**PC O-18:1_22:5**

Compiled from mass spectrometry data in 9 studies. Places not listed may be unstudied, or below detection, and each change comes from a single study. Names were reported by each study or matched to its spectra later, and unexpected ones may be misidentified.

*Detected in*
* MIA PaCa-2 cells (Homo sapiens)	2 studies
* HEK293 cells (Homo sapiens)	1 study
* dedifferentiated liposarcoma cells (Homo sapiens)	1 study
* A375 cells (Homo sapiens)	1 study
* PANC-1 cells (Homo sapiens)	1 study
* C2C12 cells (Mus musculus)	1 study
* testis (Mus musculus)	1 study
* embryonic fibroblasts (Mus musculus)	1 study
* bone marrow-derived macrophages (Mus musculus)	1 study

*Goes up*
* human A375 melanoma cells; ranolazine vs no ranolazine, in vemurafenib-resistant cells: 2.8-fold (n=4)
* adipose tissue of wild-caught male Mozambique tilapia from Loskop Dam; pansteatitis vs healthy, in males: 10-fold (n=9)
* plasma of female mice with experimental autoimmune encephalomyelitis; lauric acid-rich diet vs normal chow, both with vehicle: 2.6-fold (n=9)

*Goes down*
* bone marrow-derived macrophages from mice; LPS plus IFNγ vs untreated: 5.5-fold (n=4)
* testis of 8-10 week old male C57BL/6J mice; Fads2 knockout vs wild type: 2.5-fold (n=3)